Protein flightless-1 homolog (FLII), Homo sapiens [Q13045] (entries 1 to 258 of 1035)

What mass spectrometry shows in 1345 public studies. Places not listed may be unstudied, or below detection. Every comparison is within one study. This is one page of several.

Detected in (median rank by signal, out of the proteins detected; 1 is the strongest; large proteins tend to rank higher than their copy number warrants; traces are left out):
* skin mast cells: #63 of 2900 (1 study)
* adipose tissue mast cells: #70 of 3000 (1 study)
* fibroblasts (Homo sapiens with Murine respirovirus): #140 of 7300 (1 study)
* urothelial cells: #180 of 7500 (1 study)
* urothelial cells (Homo sapiens with BK polyomavirus): #180 of 7500 (1 study)
* SNU-C5 cells: #190 of 8000 (1 study)
* SNU-C5 cells (Homo sapiens with Escherichia coli): #210 of 9100 (1 study)
* NALM-6 cells: #200 of 8100 (1 study)
* pleura: #180 of 5500 (1 study)
* MCF7 and T47D cells: #200 of 7400 (1 study)
* A549 cells (Homo sapiens with Simian adenovirus Y25 with Severe acute respiratory syndrome coronavirus 2): #200 of 6400 (1 study)
* low-grade serous ovarian cancer cells: #150 of 3400 (1 study)
* renal proximal tubular epithelial cells (Homo sapiens with BK polyomavirus): #230 of 7500 (1 study)
* renal proximal tubular epithelial cells: #240 of 7500 (1 study)
* kidney tubular epithelial cells: #260 of 9200 (1 study)
* giant cell tumor of bone cells: #240 of 7000 (1 study)
* THP-1 macrophages (Homo sapiens with Vaccinia virus): #250 of 7200 (1 study)
* luminal progenitor cells: #220 of 5800 (1 study)
* HFFF-TERT fibroblasts (Homo sapiens with Human betaherpesvirus 5): #250 of 7000 (2 studies, 220 to 280)
* HFFF-TERT fibroblasts: #250 of 6900 (2 studies, 160 to 340)
* JJN-3 cells: #280 of 8400 (1 study)
* HFFF-TERT fibroblasts (Homo sapiens with Vaccinia virus): #260 of 6900 (2 studies, 160 to 360)
* MDA-MB-231-LM2 cells: #240 of 5600 (1 study)
* osteoblasts: #290 of 7100 (1 study)
* ovarian clear cell carcinoma cells: #270 of 6100 (1 study)
* Panc 10.05 cells: #260 of 5500 (1 study)
* endothelial cells: #250 of 4300 (1 study)
* 1BR3-hTERT cells: #330 of 7400 (1 study)
* MRC-5 cells (Homo sapiens with Simian adenovirus Y25 with Severe acute respiratory syndrome coronavirus 2): #300 of 5900 (1 study)
* K029A cells: #320 of 6600 (1 study)
* HFFF2 cells: #320 of 6700 (1 study)
* NCI-H1568 cells: #340 of 7200 (1 study)
* HFFF2 cells (Homo sapiens with Human betaherpesvirus 5): #330 of 6800 (1 study)
* fibroblasts (Homo sapiens with human cytomegalovirus): #330 of 6600 (1 study)
* UPMM2 cells: #230 of 3000 (1 study)
* osteosarcoma cells: #360 of 7100 (1 study)
* mesangial cells: #380 of 6800 (1 study)
* neutrophils: #260 of 3100 (4 studies, 200 to 820)
* TEX cells: #390 of 6800 (1 study)
* CD4+CCR6+ T cells: #340 of 5000 (1 study)
* tumor: #380 of 6200 (1 study)
* LM2 cells: #410 of 7400 (1 study)
* MCF7-TR cells: #280 of 3100 (1 study)
* OCI-Ly1 cells: #450 of 7900 (1 study)
* low-density neutrophils: #290 of 3200 (1 study)
* cultured breast cell line: #440 of 6900 (1 study)
* Patu-T cells: #280 of 2800 (1 study)
* LS180 cells: #560 of 11000 (1 study)
* MEL202 R625G-DEG cells: #480 of 7900 (1 study)
* HFFF-TERT fibroblasts (Homo sapiens with human cytomegalovirus): #420 of 5800 (1 study)
* fibroblasts (Homo sapiens with Human betaherpesvirus 5): #460 of 6900 (1 study)
* platelets: #320 of 3100 (7 studies, 240 to 470)
* SNU-423 cells: #470 of 6600 (1 study)
* bone marrow-derived mesenchymal stromal cells: #150 of 650 (1 study)
* MRC-5 cells: #410 of 4700 (2 studies, 320 to 500)
* 1321N1 cells: #620 of 11000 (1 study)
* SW1990 cells: #510 of 7000 (1 study)
* TIG-3 cells: #500 of 6700 (1 study)
* Tig120 fibroblasts: #360 of 3500 (1 study)
* placenta barrier model: #520 of 7000 (1 study)
* HCCLM3 cells: #480 of 5800 (1 study)
* SK-BR-3 cells: #470 of 5600 (3 studies, 330 to 1500)
* BJ-5ta cells: #510 of 6400 (1 study)
* metastatic tumor: #290 of 2100 (1 study)
* T2 cells: #450 of 4700 (1 study)
* low-grade serous ovarian carcinoma cell lines: #480 of 5500 (1 study)
* synovial membrane: #540 of 7000 (1 study)
* iPSC-derived neuronal cells: #570 of 7600 (1 study)
* lymphoblastoid cells: #400 of 3600 (2 studies, 250 to 540)
* LNCaP AI cells: #560 of 6700 (1 study)
* internal thoracic artery endothelial cells: #370 of 3000 (1 study)
* U1 cells (Homo sapiens with Human immunodeficiency virus 1): #550 of 6400 (1 study)
* peripheral blood mononuclear cells: #530 of 5900 (5 studies, 230 to 1400)
* cervical squamous cell carcinoma cells: #550 of 6300 (1 study)
* NCI-H929 cells: #650 of 8500 (1 study)
* mature monocyte-derived dendritic cells (Homo sapiens with human herpesvirus 1): #430 of 3800 (1 study)
* MDA-MB-468 cells: #530 of 5600 (5 studies, 360 to 2100)
* mature monocyte-derived dendritic cells (Homo sapiens with human herpesvirus 2): #440 of 3800 (1 study)
* iPSC-derived neural cells: #640 of 8300 (1 study)
* A549-hACE2 cells (Homo sapiens with Severe acute respiratory syndrome coronavirus 2): #590 of 6700 (1 study)
* monocyte-derived mature dendritic cells (Homo sapiens with Human alphaherpesvirus 2): #450 of 3900 (1 study)
* UPMD2 cells: #400 of 3200 (1 study)
* right atrial appendage: #450 of 3900 (1 study)
* A549-hACE2 cells: #590 of 6700 (1 study)
* AC16 cells (Homo sapiens with Severe acute respiratory syndrome coronavirus 2): #480 of 4400 (1 study)
* GAMG cells: #610 of 7000 (2 studies, 320 to 900)
* dental pulp stem cells: #480 of 4400 (1 study)
* monocyte-derived mature dendritic cells (Homo sapiens with Human alphaherpesvirus 1): #470 of 3900 (1 study)
* SCaBER cells: #550 of 5400 (1 study)
* cancer cell lines: #630 of 6900 (2 studies, 310 to 950)
* OKF6/TERT1 cells: #490 of 4100 (1 study)
* HaCaT cells (Homo sapiens with Human alphaherpesvirus 1): #570 of 5800 (1 study)
* pancreatic neuroendocrine neoplasm: #630 of 7000 (1 study)
* intestinal epithelial cell monolayers: #560 of 5500 (1 study)
* skeletal muscle fibers: #330 of 1800 (3 studies, 310 to 1100)
* testis: #580 of 5700 (1 study)
* A549 cells (Homo sapiens with Influenza B virus): #560 of 5300 (1 study)
* UPMM3 cells: #450 of 3200 (1 study)
* HUVEC-CS cells: #620 of 5900 (1 study)
* blood platelets: #410 of 2600 (4 studies, 220 to 2200)
* 451Lu cells: #510 of 4000 (1 study)
* myoblasts (Homo sapiens with Zika virus): #460 of 3300 (1 study)
* bronchial epithelial cells (Homo sapiens with Severe acute respiratory syndrome coronavirus 2): #590 of 5400 (1 study)
* lymphoma cell lines: #770 of 9100 (1 study)
* LM3 cells: #590 of 5300 (1 study)
* dermal microvascular endothelial cells: #660 of 6700 (2 studies, 180 to 1100)
* GP2d cells: #640 of 6200 (1 study)
* bronchial epithelial cells (Homo sapiens with Severe acute respiratory syndrome-related coronavirus): #600 of 5400 (1 study)
* mammary epithelial and breast cancer cell lines: #540 of 4300 (1 study)
* SKM-1 cells: #640 of 6000 (1 study)
* CD34+ hematopoietic stem/progenitor cells: #700 of 7000 (1 study)
* blood neutrophils: #490 of 3500 (10 studies, middle half 370 to 560)
* WM239A cells: #710 of 7200 (1 study)
* peripheral blood leukemia cells: #630 of 5600 (3 studies, 610 to 780)
* monocytes (Homo sapiens with Zika virus): #460 of 2800 (1 study)
* fibroblasts: #650 of 5700 (6 studies, 150 to 1200)
* H226 cells: #480 of 3100 (1 study)
* SKOV3-IP1 cells: #680 of 6300 (1 study)
* A549 cells (Homo sapiens with Human adenovirus C serotype 5): #650 of 5600 (1 study)
* HBEC3-KT cells: #590 of 4600 (1 study)
* glioma stem cells: #730 of 7000 (3 studies, 640 to 4300)
* SCC13 cells: #570 of 4400 (1 study)
* monocytes: #480 of 2900 (4 studies, 180 to 570)
* mature monocyte-derived dendritic cells: #550 of 3800 (1 study)
* cartilage chondrocytes: #500 of 3100 (1 study)
* hepatic stellate cells: #720 of 6400 (1 study)
* iPSC-derived astrocytes (Homo sapiens with JC polyomavirus): #780 of 7600 (1 study)
* dermal lymphatic endothelial cells: #620 of 4600 (1 study)
* SW1710 cells: #460 of 2500 (1 study)
* Calu-3 cells (Homo sapiens with Severe acute respiratory syndrome coronavirus 2): #780 of 7400 (4 studies, 370 to 1200)
* NB1 cells: #840 of 8300 (2 studies, 430 to 1200)
* RMG-1 cells: #460 of 2500 (1 study)
* monocyte-derived mature dendritic cells: #570 of 3900 (1 study)
* CD4+ T cells: #670 of 5200 (4 studies, 470 to 2600)
* vertebra bone marrow: #690 of 5400 (1 study)
* Hep3B2.1-7 cells: #760 of 6600 (1 study)
* EOL-1 cells: #730 of 5900 (1 study)
* OECM-1 cells: #780 of 6700 (1 study)
* enteroids: #760 of 6300 (1 study)
* memory T cells: #710 of 5500 (1 study)
* bone marrow mesenchymal stem cells: #720 of 5500 (2 studies, 270 to 1200)
* AsPC-1 cells: #610 of 4000 (3 studies, 500 to 970)
* organotypic epidermis: #800 of 6700 (1 study)
* RS4;11 cells: #740 of 5800 (1 study)
* UM-UC-3 cells: #630 of 4100 (2 studies, 500 to 760)
* brain microvascular endothelial cells: #680 of 4900 (5 studies, 540 to 1100)
* glioblastoma cells: #810 of 6800 (4 studies, 550 to 1000)
* hTERT RPE-1 cells: #830 of 7100 (3 studies, 160 to 1000)
* MOLT-4 cells: #740 of 5600 (2 studies, 630 to 850)
* MD55A3 cells: #870 of 7700 (1 study)
* PSN1 cells: #950 of 8900 (1 study)
* white blood cells: #460 of 2100 (2 studies, 330 to 600)
* Ishikawa cells: #740 of 5400 (2 studies, 720 to 760)
* HPNE cells: #710 of 4900 (1 study)
* pericytes: #820 of 6500 (1 study)
* macrophages: #610 of 3600 (2 studies, 420 to 810)
* gingival crevicular fluid (Homo sapiens with microbial community): #500 of 2500 (1 study)
* pancreatic cancer cells: #860 of 7000 (2 studies, 800 to 930)
* bone marrow stromal stem cells: #630 of 3700 (1 study)
* myoblasts: #540 of 2700 (2 studies, 480 to 590)
* RC-K8 cells: #920 of 7800 (1 study)
* retinal pigment epithelium: #880 of 7100 (1 study)
* monocyte-derived dendritic cells: #480 of 2100 (1 study)
* prefrontal cortex: #970 of 8500 (1 study)
* liver sinusoidal endothelial cells: #870 of 6800 (1 study)
* ML-2 cells: #800 of 5800 (1 study)
* colon submucosa/wall: #580 of 3000 (1 study)
* A673 cells: #810 of 5900 (2 studies, 770 to 860)
* hCMEC/D3 cells: #790 of 5500 (2 studies, 500 to 1100)
* mitral valve: #580 of 3000 (1 study)
* femoral artery: #640 of 3600 (1 study)
* OCI-AML5 cells: #820 of 5900 (1 study)
* HT-1080 cells: #760 of 5000 (5 studies, 640 to 2000)
* WI-38 cells: #540 of 2500 (1 study)
* Hs 578T cells: #800 of 5600 (2 studies, 680 to 930)
* H4 cells: #780 of 5100 (1 study)
* THP-1 cells (Homo sapiens with Semliki Forest virus): #760 of 4900 (1 study)
* valve interstitial cells: #940 of 7600 (1 study)
* BT-20 cells: #840 of 6000 (2 studies, 290 to 1400)
* iPSC-derived retinal pigment epithelium: #950 of 7600 (1 study)
* peripheral blood AML blasts: #810 of 5500 (1 study)
* metastatic pancreatic ductal adenocarcinoma tumor: #910 of 7000 (1 study)
* cultured cancer cells: #1000 of 8300 (1 study)
* A-498 cells: #800 of 5300 (2 studies, 400 to 1200)
* synovial fibroblasts: #850 of 6000 (1 study)
* kidney tubulointerstitium: #910 of 6800 (1 study)
* VM-Cub-1 cells: #540 of 2400 (1 study)
* craniopharyngioma: #670 of 3600 (1 study)
* CHP-212 cells: #480 of 1900 (1 study)
* urothelial tumor cells: #680 of 3700 (1 study)
* cancer-associated fibroblasts: #910 of 6700 (2 studies, 310 to 1500)
* SK-N-SH cells (Homo sapiens with Severe acute respiratory syndrome coronavirus 2): #760 of 4600 (1 study)
* skeletal muscle myotubes: #650 of 3400 (2 studies, 650 to 660)
* urothelial tumoroids: #690 of 3800 (1 study)
* SU.86.86 cells: #1000 of 7900 (1 study)
* bronchial epithelial cells: #690 of 3700 (3 studies, 390 to 900)
* KBM-7 cells: #990 of 7500 (1 study)
* skull: #740 of 4200 (2 studies, 300 to 1200)
* A1847 cells: #760 of 4400 (1 study)
* A549 cells (Homo sapiens with Severe acute respiratory syndrome coronavirus 2): #730 of 4100 (4 studies, 370 to 2100)
* gastric tumor tissue immune cells: #460 of 1600 (1 study)
* activated CD4+ T cells: #670 of 3400 (1 study)
* CD8+ CAR-T cells: #920 of 6400 (1 study)
* HUVEC: #900 of 6000 (7 studies, 500 to 1500)
* bladder cancer cell lines: #810 of 4900 (1 study)
* CA1 region of hippocampus: #850 of 5300 (1 study)
* PL-21 cells: #880 of 5700 (1 study)
* spleen: #660 of 3200 (1 study)
* intestine: #570 of 2400 (2 studies, 260 to 880)
* RPE1 cells: #720 of 3800 (4 studies, 680 to 1300)
* KMS-34 cells: #800 of 4700 (1 study)
* RPMI-8226 cells: #920 of 6200 (2 studies, 730 to 1100)
* BT-474 cells: #900 of 5800 (4 studies, 240 to 1200)
* CHME3 cells: #720 of 3800 (1 study)
* KM12 cells: #870 of 5500 (2 studies, 760 to 990)
* SD-1 cells: #890 of 5700 (1 study)
* head and neck squamous cell carcinoma tumor: #1100 of 9200 (1 study)
* pelvis bone marrow: #880 of 5500 (1 study)
* U-87 MG cells: #860 of 5200 (4 studies, 610 to 1500)
* mesenchymal stem cells: #830 of 4800 (4 studies, 630 to 1200)
* THP-1 macrophages: #830 of 4800 (9 studies, middle half 780 to 1100)
* aortic endothelial cells: #940 of 6100 (2 studies, 520 to 1400)
* prostate cancer organoids: #1000 of 7100 (1 study)
* AML blasts: #920 of 5800 (2 studies, 620 to 1200)
* KG-1a cells: #940 of 6000 (1 study)
* SIG-M5 cells: #930 of 5800 (1 study)
* gingival fibroblasts (Homo sapiens with Human alphaherpesvirus 1): #880 of 5200 (1 study)
* HFF-1 cells (Homo sapiens with Human betaherpesvirus 5): #870 of 5100 (1 study)
* MIA PaCa-2 cells: #880 of 5200 (11 studies, middle half 690 to 1300)
* A549 cells: #960 of 6200 (30 studies, middle half 670 to 1400)
* nasal mucosa: #600 of 2400 (2 studies, 160 to 1000)
* KG-1 cells: #960 of 6000 (1 study)
* naive T cells: #900 of 5400 (1 study)
* D283 Med cells: #1200 of 9600 (1 study)
* SK-MEL-28 cells: #1000 of 7000 (2 studies, 720 to 1400)
* JHOC-5 cells: #1000 of 6900 (2 studies, 340 to 1700)
* NCH82 cells: #640 of 2600 (1 study)
* A549 cells (Homo sapiens with Influenza A virus): #1100 of 7100 (4 studies, 670 to 1400)
* intermediate monocytes: #810 of 4100 (1 study)
* pancreatic stellate cells: #820 of 4200 (1 study)
* CD34+ bone marrow cells: #810 of 4100 (1 study)
* N/TERT keratinocytes: #870 of 4700 (1 study)
* HK-2 cells (Homo sapiens with Severe acute respiratory syndrome coronavirus 2): #840 of 4300 (1 study)
* ARPE-19 cells: #1000 of 6600 (2 studies, 440 to 1600)
* epidermis: #610 of 2300 (3 studies, 400 to 1000)
* Ewing sarcoma xenograft tumors (Homo sapiens with Mus musculus): #960 of 5600 (1 study)
* BT-549 cells: #990 of 5900 (4 studies, 830 to 1700)
* vertebra: #980 of 5700 (1 study)
* conventional CD4+ T cells: #710 of 3000 (1 study)
* 293T cells (Homo sapiens with Severe acute respiratory syndrome coronavirus 2): #1100 of 7600 (1 study)
* articular chondrocytes: #1100 of 7200 (1 study)
* Huh7 cells (Homo sapiens with SARS coronavirus): #1000 of 6500 (1 study)
* PNT1A cells: #950 of 5300 (1 study)
* Mono-Mac-6 cells: #1000 of 6000 (1 study)
* patient-derived tumoroids: #1100 of 6600 (1 study)
* skin fibroblasts: #820 of 3900 (10 studies, middle half 600 to 1000)
* KM12L4a cells: #990 of 5600 (1 study)
* SiHa cells (Homo sapiens with Human papillomavirus type 16): #830 of 3900 (1 study)